## ATRX – DNA helicase in Gallus gallus [A0A8V0YT68]

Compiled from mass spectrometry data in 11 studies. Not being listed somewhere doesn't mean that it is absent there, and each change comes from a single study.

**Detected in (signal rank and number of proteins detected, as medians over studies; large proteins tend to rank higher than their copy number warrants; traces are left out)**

* bursa of Fabricius (Gallus gallus with Reticuloendotheliosis virus)	rank 280 of 5600 (1 study)
* midbrain	rank 900 of 5800 (1 study)
* DT40 cells	rank 1300 of 5100 (2 studies, 1100 to 1600)
* liver	rank 1500 of 5300 (1 study)
* brain	rank 1800 of 6300 (1 study)
* chondrogenic micromass culture	rank 1700 of 5900 (1 study)
* embryonic fibroblasts	rank 1600 of 2300 (1 study)

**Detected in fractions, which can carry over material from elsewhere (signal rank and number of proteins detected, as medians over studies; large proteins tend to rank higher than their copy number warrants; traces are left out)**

* cultured cells, chromosome scaffold	rank 38 of 200 (2 studies, 7 to 68)
* DT40 cells, chromatin	rank 360 of 4200 (1 study)

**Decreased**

* chondrogenic micromass cultures from chicken embryonic limb bud chondroprogenitor cells | day 15 vs day 1 of chondrogenic culture | 3.3-fold (n=3)
* chondrogenic micromass cultures from chicken embryonic limb bud chondroprogenitor cells | day 6 vs day 1 of chondrogenic culture | 1.9-fold (n=3)

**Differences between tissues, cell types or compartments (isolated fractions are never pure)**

* Gallus gallus embryo cells | migrasomes (collagen) vs cell body | 1.9-fold lower (n=3)
* Gallus gallus embryo cells | migrasomes (trypsin) vs cell body | 2.1-fold lower (n=2)